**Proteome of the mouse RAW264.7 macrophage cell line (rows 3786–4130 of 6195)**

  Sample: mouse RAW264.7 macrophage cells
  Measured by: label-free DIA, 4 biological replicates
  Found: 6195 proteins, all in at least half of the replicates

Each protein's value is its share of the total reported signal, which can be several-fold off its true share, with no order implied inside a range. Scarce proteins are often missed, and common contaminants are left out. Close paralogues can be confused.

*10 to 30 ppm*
Gene name,Protein id,Name
Aars2,Q14CH7,"Alanine--tRNA ligase, mitochondrial"
Abcb8,Q9CXJ4,Mitochondrial potassium channel ATP-binding subunit
Abi3,Q8BYZ1,ABI gene family member 3
Acad11,Q80XL6,Acyl-CoA dehydrogenase family member 11
Actr8,Q8R2S9,Actin-related protein 8
Adat3,Q6PAT0,Probable inactive tRNA-specific adenosine deaminase-like protein 3
Adcy7,P51829,Adenylate cyclase type 7
Agpat1,O35083,1-acyl-sn-glycerol-3-phosphate acyltransferase alpha
Agpat4,Q8K4X7,1-acyl-sn-glycerol-3-phosphate acyltransferase delta
Aida,Q8C4Q6,"Axin interactor, dorsalization-associated protein"
Akt1,P31750,RAC-alpha serine/threonine-protein kinase
Ankrd13a,Q80UP5,Ankyrin repeat domain-containing protein 13A
Ano10,Q8BH79,Anoctamin-10
Apobec1,P51908,C->U-editing enzyme APOBEC-1
Arfgef1,G3X9K3,Brefeldin A-inhibited guanine nucleotide-exchange protein 1
Arhgap10,Q6Y5D8,Rho GTPase-activating protein 10
Armc8,Q9DBR3,Armadillo repeat-containing protein 8
Asf1b,Q9DAP7,Histone chaperone ASF1B
Atad2,Q8CDM1,ATPase family AAA domain-containing protein 2
Atg5,Q99J83,Autophagy protein 5
Atp2a3,Q64518,Sarcoplasmic/endoplasmic reticulum calcium ATPase 3
Atp2c1,Q80XR2,Calcium-transporting ATPase type 2C member 1
Atp7a,Q64430,Copper-transporting ATPase 1
Atp9b,P98195,Probable phospholipid-transporting ATPase IIB
Atpaf1,Q811I0,ATP synthase mitochondrial F1 complex assembly factor 1
Bag3,Q9JLV1,BAG family molecular chaperone regulator 3
Baiap2,Q8BKX1,BAR/IMD domain-containing adapter protein 2
Becn1,O88597,Beclin-1
Bicd1/Bicd2,Q8BR07,Protein bicaudal D homolog 1
Brat1,Q8C3R1,Integrator complex assembly factor BRAT1
Cask,O70589,Peripheral plasma membrane protein CASK
Cc2d1a,Q8K1A6,Coiled-coil and C2 domain-containing protein 1A
Ccdc127,Q3TC33,Coiled-coil domain-containing protein 127
Ccdc167,Q9D162,Coiled-coil domain-containing protein 167
Ccdc59,Q8R2N0,Thyroid transcription factor 1-associated protein 26
Ccnt1,Q9QWV9,Cyclin-T1
Cdc16,Q8R349,Cell division cycle protein 16 homolog
Cdk18,Q04899,Cyclin-dependent kinase 18
Cers5,Q9D6K9,Ceramide synthase 5
Cetn2,Q9R1K9,Centrin-2
Cgas,Q8C6L5,Cyclic GMP-AMP synthase
Chchd7,Q8K2Q5,Coiled-coil-helix-coiled-coil-helix domain-containing protein 7
Chkb,O55229,Choline/ethanolamine kinase
Chtf18,Q8BIW9,Chromosome transmission fidelity protein 18 homolog
Cnot11,Q9CWN7,CCR4-NOT transcription complex subunit 11
Cnp,P16330,"2',3'-cyclic-nucleotide 3'-phosphodiesterase"
Cog2,Q921L5,Conserved oligomeric Golgi complex subunit 2
Cog6,Q8R3I3,Conserved oligomeric Golgi complex subunit 6
Commd3,Q63829,COMM domain-containing protein 3
Cpne8,Q9DC53,Copine-8
Cux1,P53564,Homeobox protein cut-like 1
Cwc25,Q9DBF7,Pre-mRNA-splicing factor CWC25 homolog
Dapk3,O54784,Death-associated protein kinase 3
Dcp1a,Q91YD3,mRNA-decapping enzyme 1A
Dda1,Q9D9Z5,DET1- and DDB1-associated protein 1
Dennd10,Q9D8N2,DENN domain-containing protein 10
Dnajc1,Q61712,DnaJ homolog subfamily C member 1
Dph2,Q9CR25,2-(3-amino-3-carboxypropyl)histidine synthase subunit 2
Dvl2,Q60838,Segment polarity protein dishevelled homolog DVL-2
Eml3,Q8VC03,Echinoderm microtubule-associated protein-like 3
Ep300,B2RWS6,Histone acetyltransferase p300
Ercc6l,Q8BHK9,DNA excision repair protein ERCC-6-like
Evi2a,P20934,Protein EVI2A
Evl,P70429,Ena/VASP-like protein
Fam177a1,Q8BR63,Protein FAM177A1
Fam91a1,Q3UVG3,Protein FAM91A1
Fbxo3,Q9DC63,F-box only protein 3
Fdx2,Q9CPW2,"Ferredoxin-2, mitochondrial"
Fgd2,Q8BY35,"FYVE, RhoGEF and PH domain-containing protein 2"
Fig4,Q91WF7,Polyphosphoinositide phosphatase
Fnbp4,Q6ZQ03,Formin-binding protein 4
Fndc3a,Q8BX90,Fibronectin type-III domain-containing protein 3A
Focad,A2AKG8,Focadhesin
Gemin2,Q9CQQ4,Gem-associated protein 2
Get4,Q9D1H7,Golgi to ER traffic protein 4 homolog
Gga3,Q8BMI3,ADP-ribosylation factor-binding protein GGA3
Ggct,Q9D7X8,Gamma-glutamylcyclotransferase
Glrx2,Q923X4,"Glutaredoxin-2, mitochondrial"
Gtf2h2,Q9JIB4,General transcription factor IIH subunit 2
Gtf3c4,Q8BMQ2,General transcription factor 3C polypeptide 4
Gtpbp8,Q9CY28,GTP-binding protein 8
Igf2bp2,Q5SF07,Insulin-like growth factor 2 mRNA-binding protein 2
Ints5,Q8CHT3,Integrator complex subunit 5
Ints9,Q8K114,Integrator complex subunit 9
Ipo8,Q7TMY7,Importin-8
Ireb2,Q811J3,Iron-responsive element-binding protein 2
Isoc2a,P85094,Isochorismatase domain-containing protein 2A
Itgav,P43406,Integrin alpha-V
Kdsr,Q6GV12,3-ketodihydrosphingosine reductase
Keap1,Q9Z2X8,Kelch-like ECH-associated protein 1
Kif2c,Q922S8,Kinesin-like protein KIF2C
Kif5a,P33175,Kinesin heavy chain isoform 5A
Klc4,Q9DBS5,Kinesin light chain 4
Klf13,Q9JJZ6,Krueppel-like factor 13
Knop1,Q9Z2Q2,Lysine-rich nucleolar protein 1
Kti12,Q9D1R2,Protein KTI12 homolog
Lgals8,Q9JL15,Galectin-8
Llgl1,Q80Y17,Lethal(2) giant larvae protein homolog 1
Lrch1,P62046,Leucine-rich repeat and calponin homology domain-containing protein 1
Lrrc25,Q8K1T1,Leucine-rich repeat-containing protein 25
Lrrc41,Q8K1C9,Leucine-rich repeat-containing protein 41
Lrrc8d,Q8BGR2,Volume-regulated anion channel subunit LRRC8D
Mafk,Q61827,Transcription factor MafK
Maip1,Q8BHE8,"m-AAA protease-interacting protein 1, mitochondrial"
Marcksl1,P28667,MARCKS-related protein
Mdc1,Q5PSV9,Mediator of DNA damage checkpoint protein 1
Med17,Q8VCD5,Mediator of RNA polymerase II transcription subunit 17
Mef2a,Q60929,Myocyte-specific enhancer factor 2A
Mkln1,O89050,Muskelin
Mknk1,O08605,MAP kinase-interacting serine/threonine-protein kinase 1
Mlh1,Q9JK91,DNA mismatch repair protein Mlh1
Mob4,Q6PEB6,MOB-like protein phocein
Mpi,Q924M7,Mannose-6-phosphate isomerase
Mrps12,O35680,Small ribosomal subunit protein uS12m
Mrrf,Q9D6S7,"Ribosome-recycling factor, mitochondrial"
Mrtfa,Q8K4J6,Myocardin-related transcription factor A
Msmo1,Q9CRA4,Methylsterol monooxygenase 1
Mtf2,Q02395,Metal-response element-binding transcription factor 2
Mtfr1l,Q9CWE0,Mitochondrial fission regulator 1-like
Mtmr1,Q9Z2C4,Phosphatidylinositol-3-phosphate phosphatase MTMR1
Mtnd5,P03921,NADH-ubiquinone oxidoreductase chain 5
Mycbp2,Q7TPH6,E3 ubiquitin-protein ligase MYCBP2
Myh10,Q61879,Myosin-10
Naaa,Q9D7V9,N-acylethanolamine-hydrolyzing acid amidase
Nbn,Q9R207,Nibrin
Ncor2,Q9WU42,Nuclear receptor corepressor 2
Ndufaf1,Q9CWX2,"Complex I intermediate-associated protein 30, mitochondrial"
Ndufaf7,Q9CWG8,"Protein arginine methyltransferase NDUFAF7, mitochondrial"
Nedd1,P33215,Protein NEDD1
Nkiras2,Q9CR56,NF-kappa-B inhibitor-interacting Ras-like protein 2
Nkrf,Q8BY02,NF-kappa-B-repressing factor
Nlrp10,Q8CCN1,"NACHT, LRR and PYD domains-containing protein 10"
Nlrp3,Q8R4B8,"NACHT, LRR and PYD domains-containing protein 3"
Nol8,Q3UHX0,Nucleolar protein 8
Nom1,Q3UFM5,Nucleolar MIF4G domain-containing protein 1
Nsmce2,Q91VT1,E3 SUMO-protein ligase NSE2
Nsrp1,Q5NCR9,Nuclear speckle splicing regulatory protein 1
Nt5dc3,Q3UHB1,5'-nucleotidase domain-containing protein 3
Orc3,Q9JK30,Origin recognition complex subunit 3
Paxbp1,P58501,PAX3- and PAX7-binding protein 1
Pex10,B1AUE5,Peroxisome biogenesis factor 10
Pfkm,P47857,"ATP-dependent 6-phosphofructokinase, muscle type"
Pgs1,Q8BHF7,"CDP-diacylglycerol--glycerol-3-phosphate 3-phosphatidyltransferase, mitochondrial"
Phf10,Q9D8M7,PHD finger protein 10
Plin2,P43883,Perilipin-2
Pofut2,Q8VHI3,GDP-fucose protein O-fucosyltransferase 2
Pole,Q9WVF7,DNA polymerase epsilon catalytic subunit A
Polr3c,Q9D483,DNA-directed RNA polymerase III subunit RPC3
Polr3k,Q9CQZ7,DNA-directed RNA polymerase III subunit RPC10
Ppcs,Q8VDG5,Phosphopantothenate--cysteine ligase
Ppp4r3a,Q6P2K6,Serine/threonine-protein phosphatase 4 regulatory subunit 3A
Prag1,Q571I4,Inactive tyrosine-protein kinase PRAG1
Prkar2b,P31324,cAMP-dependent protein kinase type II-beta regulatory subunit
Prmt6,Q6NZB1,Protein arginine N-methyltransferase 6
Prune1,Q8BIW1,Exopolyphosphatase PRUNE1
Ptpro,E9Q612,Receptor-type tyrosine-protein phosphatase O
Pxk,Q8BX57,PX domain-containing protein kinase-like protein
Q91V76,Q91V76,Ester hydrolase C11orf54 homolog
Rab11fip1,Q9D620,Rab11 family-interacting protein 1
Rabif,Q91X96,Guanine nucleotide exchange factor MSS4
Rad18,Q9QXK2,E3 ubiquitin-protein ligase RAD18
Rad23a,P54726,UV excision repair protein RAD23 homolog A
Rbm24/Rbm38,D3Z4I3,RNA-binding protein 24
Rbm33,Q9CXK9,RNA-binding protein 33
Rcc1l,Q9CYF5,RCC1-like G exchanging factor-like protein
Rdh13,Q8CEE7,Retinol dehydrogenase 13
Rdh14,Q9ERI6,Retinol dehydrogenase 14
Reep3,Q99KK1,Receptor expression-enhancing protein 3
Relb,Q04863,Transcription factor RelB
Reps1,O54916,RalBP1-associated Eps domain-containing protein 1
Rgs14,P97492,Regulator of G-protein signaling 14
Rhbdf2,Q80WQ6,Inactive rhomboid protein 2
Rlig1,Q8BHN7,RNA ligase 1
Rngtt,O55236,mRNA-capping enzyme
Rps6kb1,Q8BSK8,Ribosomal protein S6 kinase beta-1
Rraga,Q80X95,Ras-related GTP-binding protein A
Rtn4ip1,Q924D0,"NAD(P)H oxidoreductase RTN4IP1, mitochondrial"
Samd1,D3YXK1,Sterile alpha motif domain-containing protein 1
Sdf2,Q9DCT5,Stromal cell-derived factor 2
Sestd1,Q80UK0,SEC14 domain and spectrin repeat-containing protein 1
Setd2,E9Q5F9,Histone-lysine N-methyltransferase SETD2
Setdb1,O88974,Histone-lysine N-methyltransferase SETDB1
Sft2d3,Q9CSV6,Vesicle transport protein SFT2C
Sgk3,Q9ERE3,Serine/threonine-protein kinase Sgk3
Sh2b2,Q9JID9,SH2B adapter protein 2
Sirt5,Q8K2C6,"NAD-dependent protein deacylase sirtuin-5, mitochondrial"
Slc23a2,Q9EPR4,Solute carrier family 23 member 2
Slc30a1,Q60738,Proton-coupled zinc antiporter SLC30A1
Slc39a11,Q8BWY7,Zinc transporter ZIP11
Slu7,Q8BHJ9,Pre-mRNA-splicing factor SLU7
Smarcal1,Q8BJL0,SWI/SNF-related matrix-associated actin-dependent regulator of chromatin subfamily A-like protein 1
Smarcd1,Q61466,SWI/SNF-related matrix-associated actin-dependent regulator of chromatin subfamily D member 1
Smg9,Q9DB90,Nonsense-mediated mRNA decay factor SMG9
Smyd3,Q9CWR2,Histone-lysine N-methyltransferase SMYD3
Snx8,Q8CFD4,Sorting nexin-8
Stim1,P70302,Stromal interaction molecule 1
Sting1,Q3TBT3,Stimulator of interferon genes protein
Stx5,Q8K1E0,Syntaxin-5
Tbc1d2,B1AVH7,TBC1 domain family member 2A
Tbc1d9b,Q5SVR0,TBC1 domain family member 9B
Tdrd3,Q91W18,Tudor domain-containing protein 3
Tep1,P97499,Telomerase protein component 1
Tfeb,Q9R210,Transcription factor EB
Thoc7,Q7TMY4,THO complex subunit 7 homolog
Tkfc,Q8VC30,Triokinase/FMN cyclase
Tle3,Q08122,Transducin-like enhancer protein 3
Tmem175,Q9CXY1,Endosomal/lysosomal proton channel TMEM175
Tmem63a,Q91YT8,Mechanosensitive cation channel TMEM63A
Tor1b,Q9ER41,Torsin-1B
Tor4a,Q8BH02,Torsin-4A
Trappc6b,Q9D289,Trafficking protein particle complex subunit 6B
Trmt1l,A2RSY6,tRNA (guanine(27)-N(2))-dimethyltransferase
Trmu,Q9DAT5,Mitochondrial tRNA-specific 2-thiouridylase 1
Tsc22d4,Q9EQN3,TSC22 domain family protein 4
Tsr2,Q8C8T8,Pre-rRNA-processing protein TSR2 homolog
Ube2h,P62257,Ubiquitin-conjugating enzyme E2 H
Ubqln1,Q8R317,Ubiquilin-1
Ubr2,Q6WKZ8,E3 ubiquitin-protein ligase UBR2
Ubxn7,Q6P5G6,UBX domain-containing protein 7
Uimc1,Q5U5Q9,BRCA1-A complex subunit RAP80
Uri1,Q3TLD5,Unconventional prefoldin RPB5 interactor
Usp24,B1AY13,Ubiquitin carboxyl-terminal hydrolase 24
Usp48,Q3V0C5,Ubiquitin carboxyl-terminal hydrolase 48
Vav3,Q9R0C8,Guanine nucleotide exchange factor VAV3
Vps13a,Q5H8C4,Intermembrane lipid transfer protein VPS13A
Wdfy2,Q8BUB4,WD repeat and FYVE domain-containing protein 2
Wdr7,Q920I9,WD repeat-containing protein 7
Wipi2,Q80W47,WD repeat domain phosphoinositide-interacting protein 2
Wrnip1,Q91XU0,ATPase WRNIP1
Ypel5,P62700,Protein yippee-like 5
Yrdc,Q3U5F4,Threonylcarbamoyl-AMP synthase
Ythdc2,B2RR83,3'-5' RNA helicase YTHDC2
Znf592,Q8BHZ4,Zinc finger protein 592
Znf771,Q8BJ90,Zinc finger protein 771
Znfx1,Q8R151,NFX1-type zinc finger-containing protein 1
Znhit2,Q9QY66,Zinc finger HIT domain-containing protein 2
Zwint,Q9CQU5,Outer kinetochore KNL1 complex subunit ZWINT
Zyx,Q62523,Zyxin

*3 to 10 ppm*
Gene,Accession,Protein
Abl2,Q4JIM5,Tyrosine-protein kinase ABL2
Abraxas1,Q8BPZ8,BRCA1-A complex subunit Abraxas 1
Acad10,Q8K370,Acyl-CoA dehydrogenase family member 10
Acox1,Q9R0H0,Peroxisomal acyl-coenzyme A oxidase 1
Ahsa2,Q8N9S3,Activator of 90 kDa heat shock protein ATPase homolog 2
Aifm2,Q8BUE4,Ferroptosis suppressor protein 1
Appl2,Q8K3G9,DCC-interacting protein 13-beta
Armt1,A6H630,Damage-control phosphatase ARMT1
Bad,Q61337,Bcl2-associated agonist of cell death
Bnip3,O55003,BCL2/adenovirus E1B 19 kDa protein-interacting protein 3
Casc3,Q8K3W3,Protein CASC3
Ccdc88a,Q5SNZ0,Girdin
Ccnk,O88874,Cyclin-K
Cfap298,Q8BL95,Cilia- and flagella-associated protein 298
Cfap36,Q8C6E0,Cilia- and flagella-associated protein 36
Cfap418,Q3UJP5,Cilia- and flagella-associated protein 418
Chd8,Q09XV5,Chromodomain-helicase-DNA-binding protein 8
Chid1,Q922Q9,Chitinase domain-containing protein 1
Chmp6,P0C0A3,Charged multivesicular body protein 6
Cln5,Q3UMW8,Bis(monoacylglycero)phosphate synthase CLN5
Cnnm3,Q32NY4,Metal transporter CNNM3
Cox16,Q9CR63,"Cytochrome c oxidase assembly protein COX16 homolog, mitochondrial"
Cox20,Q9D7J4,"Cytochrome c oxidase assembly protein COX20, mitochondrial"
Cyld,Q80TQ2,Ubiquitin carboxyl-terminal hydrolase CYLD
Cyp27a1,Q9DBG1,"Sterol 26-hydroxylase, mitochondrial"
Dcaf5,Q80T85,DDB1- and CUL4-associated factor 5
Dctpp1,Q9QY93,dCTP pyrophosphatase 1
Ddx31,Q6NZQ2,ATP-dependent DNA helicase DDX31
Dnajc21,E9Q8D0,DnaJ homolog subfamily C member 21
Dtd2,Q8BHA3,D-aminoacyl-tRNA deacylase 2
Dtnbp1,Q91WZ8,Dysbindin
Dusp12,Q9D0T2,Dual specificity protein phosphatase 12
Engase,Q8BX80,Cytosolic endo-beta-N-acetylglucosaminidase
Ercc2,O08811,General transcription and DNA repair factor IIH helicase subunit XPD
Exog,Q8C163,"Nuclease EXOG, mitochondrial"
Fam234a,Q8C0Z1,Protein FAM234A
Fbxo28,Q8BIG4,F-box only protein 28
Fkbpl,O35450,FK506-binding protein-like
Flot1,O08917,Flotillin-1
Glt8d1,Q6NSU3,Glycosyltransferase 8 domain-containing protein 1
Gne,Q91WG8,Bifunctional UDP-N-acetylglucosamine 2-epimerase/N-acetylmannosamine kinase
Gpatch8,A2A6A1,G patch domain-containing protein 8
Hemk2,Q6SKR2,Methyltransferase HEMK2
Ifih1,Q8R5F7,Interferon-induced helicase C domain-containing protein 1
Incenp,Q9WU62,Inner centromere protein
Irak2,Q8CFA1,Interleukin-1 receptor-associated kinase-like 2
Ivns1abp,Q920Q8,Influenza virus NS1A-binding protein homolog
Katna1,Q9WV86,Katanin p60 ATPase-containing subunit A1
Kntc1,Q8C3Y4,Kinetochore-associated protein 1
Lacc1,Q8BZT9,Purine nucleoside phosphorylase LACC1
Ldah,Q8BVA5,Lipid droplet-associated hydrolase
Ldlr,P35951,Low-density lipoprotein receptor
Lrrc8c,Q8R502,Volume-regulated anion channel subunit LRRC8C
Mars2,Q499X9,"Methionine--tRNA ligase, mitochondrial"
Mbd1,Q9Z2E2,Methyl-CpG-binding domain protein 1
Mink1,Q9JM52,Misshapen-like kinase 1
Minpp1,Q9Z2L6,Multiple inositol polyphosphate phosphatase 1
Nelfcd,Q922L6,Negative elongation factor D
Nfam1,Q8R4V1,NFAT activation molecule 1
Nfatc2ip,O09130,NFATC2-interacting protein
Nktr,P30415,NK-tumor recognition protein
Nlrx1,Q3TL44,NLR family member X1
Npl,Q9DCJ9,N-acetylneuraminate lyase
Nt5c3b,Q3UFY7,7-methylguanosine phosphate-specific 5'-nucleotidase
Ovca2,Q9D7E3,Esterase OVCA2
Parg,O88622,Poly(ADP-ribose) glycohydrolase
Pdcd2l,Q8C5N5,Programmed cell death protein 2-like
Pdcl,Q9DBX2,Phosducin-like protein
Pkn2,Q8BWW9,Serine/threonine-protein kinase N2
Pop7,Q9DCH2,Ribonuclease P protein subunit p20
Pou2f1,P25425,"POU domain, class 2, transcription factor 1"
Ppp1r12b,Q8BG95,Protein phosphatase 1 regulatory subunit 12B
Ppt2,O35448,Lysosomal thioesterase PPT2
Psen2,Q61144,Presenilin-2
Ptpmt1,Q66GT5,Phosphatidylglycerophosphatase and protein-tyrosine phosphatase 1
Pus10,Q9D3U0,tRNA pseudouridine synthase Pus10
Ralgapb,Q8BQZ4,Ral GTPase-activating protein subunit beta
Rbfa,Q6P3B9,"Putative ribosome-binding factor A, mitochondrial"
Rnf13,O54965,E3 ubiquitin-protein ligase RNF13
Rnf31,Q924T7,E3 ubiquitin-protein ligase RNF31
Rps6ka4,Q9Z2B9,Ribosomal protein S6 kinase alpha-4
Rps6ka5,Q8C050,Ribosomal protein S6 kinase alpha-5
Rptor,Q8K4Q0,Regulatory-associated protein of mTOR
Scd2/Scd1,P13011,Stearoyl-CoA desaturase 2
Serhl,Q9EPB5,Serine hydrolase-like protein
Slc12a6,Q924N4,Solute carrier family 12 member 6
Slc1a4,O35874,Neutral amino acid transporter A
Slc43a2,Q8CGA3,Large neutral amino acids transporter small subunit 4
Smarca2,Q6DIC0,SWI/SNF-related matrix-associated actin-dependent regulator of chromatin subfamily A member 2
Srxn1,Q9D975,Sulfiredoxin-1
Stard3nl,Q9DCI3,STARD3 N-terminal-like protein
Sumf2,Q8BPG6,Inactive C-alpha-formylglycine-generating enzyme 2
Tjap1,Q9DCD5,Tight junction-associated protein 1
Tmem115,Q9WUH1,Transmembrane protein 115
Tmem245,B1AZA5,Transmembrane protein 245
Toe1,Q9D2E2,Target of EGR1 protein 1
Tom1l1,Q923U0,TOM1-like protein 1
Tox4,Q8BU11,TOX high mobility group box family member 4
Trim32,Q8CH72,E3 ubiquitin-protein ligase TRIM32
Trir,Q9D735,Telomerase RNA component interacting RNase
Trmt10a,Q8C1Z8,tRNA methyltransferase 10 homolog A
Ube4a,E9Q735,Ubiquitin conjugation factor E4 A
Uhrf2,Q7TMI3,E3 ubiquitin-protein ligase UHRF2
Virma,A2AIV2,Protein virilizer homolog
Zbtb7a,O88939,Zinc finger and BTB domain-containing protein 7A
Zdhhc13,Q9CWU2,Palmitoyltransferase ZDHHC13
Znf687,Q9D2D7,Zinc finger protein 687